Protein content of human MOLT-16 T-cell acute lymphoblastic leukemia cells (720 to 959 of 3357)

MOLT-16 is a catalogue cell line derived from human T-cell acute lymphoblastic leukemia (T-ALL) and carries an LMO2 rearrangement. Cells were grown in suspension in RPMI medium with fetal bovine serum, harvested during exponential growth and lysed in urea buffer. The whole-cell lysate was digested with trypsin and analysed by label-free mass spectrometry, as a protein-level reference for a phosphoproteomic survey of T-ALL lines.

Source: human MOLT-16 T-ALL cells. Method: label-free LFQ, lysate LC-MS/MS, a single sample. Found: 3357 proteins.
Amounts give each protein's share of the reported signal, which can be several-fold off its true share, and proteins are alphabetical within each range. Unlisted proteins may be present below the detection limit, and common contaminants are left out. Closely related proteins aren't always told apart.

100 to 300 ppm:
gene name	description
ABHD14B	Putative protein-lysine deacylase ABHD14B
ACADVL	Very long-chain specific acyl-CoA dehydrogenase, mitochondrial
ACAT2	Acetyl-CoA acetyltransferase, cytosolic
ACTL6A/ACTL6B	Actin-like protein 6A
ACTN1/ACTN2	Alpha-actinin-1
ADA	Adenosine deaminase
ADSL	Adenylosuccinate lyase
AGPS	Alkyldihydroxyacetonephosphate synthase, peroxisomal
AIFM1	Apoptosis-inducing factor 1, mitochondrial
ANXA11/ANXA13	Annexin A11
APEH	Acylamino-acid-releasing enzyme
API5	Apoptosis inhibitor 5
ARCN1	Coatomer subunit delta
ARHGEF1	Rho guanine nucleotide exchange factor 1
ARHGEF2	Rho guanine nucleotide exchange factor 2
ARHGEF6	Rho guanine nucleotide exchange factor 6
ARID1A	AT-rich interactive domain-containing protein 1A
ARPC3	Actin-related protein 2/3 complex subunit 3
ARPC4	Actin-related protein 2/3 complex subunit 4
ATAD3A/ATAD3C	ATPase family AAA domain-containing protein 3A
ATP1B3	Sodium/potassium-transporting ATPase subunit beta-3
ATP2A2/ATP2A1	Sarcoplasmic/endoplasmic reticulum calcium ATPase 2
ATP2A3	Sarcoplasmic/endoplasmic reticulum calcium ATPase 3
ATP5F1D	ATP synthase F(1) complex subunit delta, mitochondrial
ATXN10	Ataxin-10
B2M	Beta-2-microglobulin
BCLAF1	Bcl-2-associated transcription factor 1
BZW1	eIF5-mimic protein 2
CAPZA2	F-actin-capping protein subunit alpha-2
CBFB	Core-binding factor subunit beta
CBX1	Chromobox protein homolog 1
CD3D	T-cell surface glycoprotein CD3 delta chain
CD5	T-cell surface glycoprotein CD5
CDC5L	Cell division cycle 5-like protein
CDK6	Cyclin-dependent kinase 6
CELF2	CUGBP Elav-like family member 2
CENPV	Centromere protein V
CHCHD2	Coiled-coil-helix-coiled-coil-helix domain-containing protein 2
CNBP	CCHC-type zinc finger nucleic acid binding protein
COPE	Coatomer subunit epsilon
COPG1	Coatomer subunit gamma-1
COPS4	COP9 signalosome complex subunit 4
CORO1C/CORO6	Coronin-1C
CORO7/PAM16	Coronin-7
COX5B	Cytochrome c oxidase subunit 5B, mitochondrial
COX6B1	Cytochrome c oxidase subunit 6B1
COX6C	Cytochrome c oxidase subunit 6C
CPNE1	Copine-1
CPNE3/CPNE8/CPNE5/…	Copine-3
CPSF6	Cleavage and polyadenylation specificity factor subunit 6
CPT1A	Carnitine O-palmitoyltransferase 1, liver isoform
CSNK2B	Casein kinase II subunit beta
CTSW	Cathepsin W
CYFIP2	Cytoplasmic FMR1-interacting protein 2
DCTN2	Dynactin subunit 2
DDOST	Dolichyl-diphosphooligosaccharide--protein glycosyltransferase 48 kDa subunit
DDT/DDTL	D-dopachrome decarboxylase
DDX39A	ATP-dependent RNA helicase DDX39A
DDX42	ATP-dependent RNA helicase DDX42
DECR1	2,4-dienoyl-CoA reductase [(3E)-enoyl-CoA-producing], mitochondrial
DLAT	Dihydrolipoyllysine-residue acetyltransferase component of pyruvate dehydrogenase complex, mitochondrial
DNAJA2	DnaJ homolog subfamily A member 2
DNAJC8	DnaJ homolog subfamily C member 8
DNAJC9	DnaJ homolog subfamily C member 9
DNM1L	Dynamin-1-like protein
DNM2	Dynamin-2
DOCK8	Dedicator of cytokinesis protein 8
DYNC1I2	Cytoplasmic dynein 1 intermediate chain 2
DYNLL1	Dynein light chain 1, cytoplasmic
ECHS1	Enoyl-CoA hydratase, mitochondrial
EDC4	Enhancer of mRNA-decapping protein 4
EDF1	Endothelial differentiation-related factor 1
EIF1	Eukaryotic translation initiation factor 1
EIF2A	Eukaryotic translation initiation factor 2A
EIF3G	Eukaryotic translation initiation factor 3 subunit G
EIF4B	Eukaryotic translation initiation factor 4B
EIF4E	Eukaryotic translation initiation factor 4E
EIF4G2	Eukaryotic translation initiation factor 4 gamma 2
EIF5	Eukaryotic translation initiation factor 5
EIF6	Eukaryotic translation initiation factor 6
ELMO1	Engulfment and cell motility protein 1
ELOC	Elongin-C
ERAP1	Endoplasmic reticulum aminopeptidase 1
ESD	S-formylglutathione hydrolase
ETFB	Electron transfer flavoprotein subunit beta
FARSA	Phenylalanine--tRNA ligase alpha subunit
FUBP3	Far upstream element-binding protein 3
FXR1	RNA-binding protein FXR1
GATAD2B	Transcriptional repressor p66-beta
GLDC	Glycine dehydrogenase (decarboxylating), mitochondrial
GLOD4	Glyoxalase domain-containing protein 4
GLRX3	Glutaredoxin-3
GNB2	Guanine nucleotide-binding protein G(I)/G(S)/G(T) subunit beta-2
GOT1	Aspartate aminotransferase, cytoplasmic
GRPEL1	GrpE protein homolog 1, mitochondrial
H1-10	Histone H1.10
HARS1	Histidine--tRNA ligase, cytoplasmic
HDAC2	Histone deacetylase 2
HLA-B	HLA class I histocompatibility antigen, B alpha chain
HMGA1	High mobility group protein HMG-I/HMG-Y
HMGB3	High mobility group protein B3
HPGD	15-hydroxyprostaglandin dehydrogenase [NAD(+)]
IDH3A	Isocitrate dehydrogenase [NAD] subunit alpha, mitochondrial
IGF2R	Cation-independent mannose-6-phosphate receptor
ITGB1	Integrin beta-1
ITM2A	Integral membrane protein 2A
KDM1A	Lysine-specific histone demethylase 1A
KTN1/MARF1	Kinectin
LBR	Delta(14)-sterol reductase LBR
LCK	Tyrosine-protein kinase Lck
LGALS3BP	Galectin-3-binding protein
LMNB2	Lamin-B2
M6PR	Cation-dependent mannose-6-phosphate receptor
MAP2K2	Dual specificity mitogen-activated protein kinase kinase 2
MAPK1	Mitogen-activated protein kinase 1
MTAP	S-methyl-5'-thioadenosine phosphorylase
MTDH	Protein LYRIC
MTREX	Exosome RNA helicase MTR4
MYO18A	Unconventional myosin-XVIIIa
NAA10/NAA11	N-alpha-acetyltransferase 10
NAMPT	Nicotinamide phosphoribosyltransferase
NAP1L4	Nucleosome assembly protein 1-like 4
NAT10	RNA cytidine acetyltransferase
NCBP1	Nuclear cap-binding protein subunit 1
NOP2	28S rRNA (cytosine(4447)-C(5))-methyltransferase
NSF	Vesicle-fusing ATPase
NSUN2	RNA cytosine C(5)-methyltransferase NSUN2
NUCB2	Nucleobindin-2
NUDT5	ADP-sugar pyrophosphatase
NUP155	Nuclear pore complex protein Nup155
NUP205	Nuclear pore complex protein Nup205
NUP50	Nuclear pore complex protein Nup50
OAT	Ornithine aminotransferase, mitochondrial
PABPN1/BCL2L2/PABPN1L	Polyadenylate-binding protein 2
PAFAH1B3	Platelet-activating factor acetylhydrolase IB subunit alpha1
PCMT1	Protein-L-isoaspartate(D-aspartate) O-methyltransferase
PDCD5	Programmed cell death protein 5
PDHA1/PDHA2	Pyruvate dehydrogenase E1 component subunit alpha, somatic form, mitochondrial
PDLIM1	PDZ and LIM domain protein 1
PEPD	Xaa-Pro dipeptidase
PFKL	ATP-dependent 6-phosphofructokinase, liver type
PGLS	6-phosphogluconolactonase
PGM2	Phosphopentomutase
PHF5A	PHD finger-like domain-containing protein 5A
PHF6	PHD finger protein 6
PIN1/PIN1P1	Peptidyl-prolyl cis-trans isomerase NIMA-interacting 1
PITPNB	Phosphatidylinositol transfer protein beta isoform
PNN	Pinin
POLR2B	DNA-directed RNA polymerase II subunit RPB2
PPIF	Peptidyl-prolyl cis-trans isomerase F, mitochondrial
PPP5C	Serine/threonine-protein phosphatase 5
PRDX4	Peroxiredoxin-4
PRDX5	Peroxiredoxin-5, mitochondrial
PRMT5	Protein arginine N-methyltransferase 5
PRPF6	Pre-mRNA-processing factor 6
PRRC2C	Protein PRRC2C
PSIP1	PC4 and SFRS1-interacting protein
PSMB3	Proteasome subunit beta type-3
PSMD12	26S proteasome non-ATPase regulatory subunit 12
PSMD14	26S proteasome non-ATPase regulatory subunit 14
PSPC1	Paraspeckle component 1
PTPRCAP	Protein tyrosine phosphatase receptor type C-associated protein
RAB5C	Ras-related protein Rab-5C
RAB6A/RAB6B/RAB6C	Ras-related protein Rab-6A
RAE1	mRNA export factor RAE1
RANGAP1	Ran GTPase-activating protein 1
RASAL3/DAB2IP/RASAL2	RAS protein activator like-3
RBM25	RNA-binding protein 25
RBM3	RNA-binding protein 3
RBM4	RNA-binding protein 4
RCSD1	CapZ-interacting protein
RPA2	Replication protein A 32 kDa subunit
RPA3	Replication protein A 14 kDa subunit
RPL39P5/RPL39	Putative ribosomal protein eL39-like 5
RPLP1	Large ribosomal subunit protein P1
RPS6KA3/RPS6KA6/MAST3/…	Ribosomal protein S6 kinase alpha-3
RRM2/RRM2B	Ribonucleoside-diphosphate reductase subunit M2
RTN4	Reticulon-4
RTRAF	RNA transcription, translation and transport factor protein
SARS1	Serine--tRNA ligase, cytoplasmic
SART3	Spliceosome associated factor 3, U4/U6 recycling protein
SASH3	SAM and SH3 domain-containing protein 3
SEC13	Protein SEC13 homolog
SEPTIN11	Septin-11
SF1	Splicing factor 1
SH2D1A	SH2 domain-containing protein 1A
SKP1	S-phase kinase-associated protein 1
SLC12A6/SLC12A4	Solute carrier family 12 member 6
SLC25A11	Mitochondrial 2-oxoglutarate/malate carrier protein
SLC7A5/SLC7A7	Large neutral amino acids transporter small subunit 1
SLFN5/SLFN12/SLFN13/…	Schlafen family member 5
SLIRP	SRA stem-loop-interacting RNA-binding protein, mitochondrial
SMARCA4	SWI/SNF-related matrix-associated actin-dependent regulator of chromatin subfamily A member 4
SMCHD1	Structural maintenance of chromosomes flexible hinge domain-containing protein 1
SNRPA1	U2 small nuclear ribonucleoprotein A'
SNRPC	U1 small nuclear ribonucleoprotein C
SNRPE	Small nuclear ribonucleoprotein E
SNX1	Sorting nexin-1
SORD	Sorbitol dehydrogenase
SRM	Spermidine synthase
SRP14	Signal recognition particle 14 kDa protein
SRP68	Signal recognition particle subunit SRP68
SRSF11	Serine/arginine-rich splicing factor 11
SRSF9	Serine/arginine-rich splicing factor 9
SSBP1	Single-stranded DNA-binding protein, mitochondrial
STAT1	Signal transducer and activator of transcription 1-alpha/beta
STK26/STK25	Serine/threonine-protein kinase 26
SUGT1	Protein SGT1 homolog
SUPT5H	Transcription elongation factor SPT5
TARDBP	TAR DNA-binding protein 43
TCERG1	Transcription elongation regulator 1
TFAM	Transcription factor A, mitochondrial
TMED10	Transmembrane emp24 domain-containing protein 10
TMOD3/TMOD1	Tropomodulin-3
TMX1	Thioredoxin-related transmembrane protein 1
TOMM70	Mitochondrial import receptor subunit TOM70
TPD52	Tumor protein D52
TRA2B	Transformer-2 protein homolog beta
TRAP1	Heat shock protein 75 kDa, mitochondrial
TTN	Titin
TUBA1A/TUBA3E	Tubulin alpha-1A chain
TUBA4A	Tubulin alpha-4A chain
TXNL1	Thioredoxin-like protein 1
UBA6	Ubiquitin-like modifier-activating enzyme 6
UBE2L3	Ubiquitin-conjugating enzyme E2 L3
UBE2V1	Ubiquitin-conjugating enzyme E2 variant 1
UBR4	E3 ubiquitin-protein ligase UBR4
UBTF	Nucleolar transcription factor 1
UCHL5	Ubiquitin carboxyl-terminal hydrolase isozyme L5
UGGT1/UGGT2	UDP-glucose:glycoprotein glucosyltransferase 1
UNC13D	Protein unc-13 homolog D
USO1/DENND4C	General vesicular transport factor p115
USP5	Ubiquitin carboxyl-terminal hydrolase 5
USP7	Ubiquitin carboxyl-terminal hydrolase 7
VAPA	Vesicle-associated membrane protein-associated protein A
VRK1	Serine/threonine-protein kinase VRK1
WAS	Actin nucleation-promoting factor WAS
WDR82	WD repeat-containing protein 82
XRN2	5'-3' exoribonuclease 2
ZC3HAV1	Zinc finger CCCH-type antiviral protein 1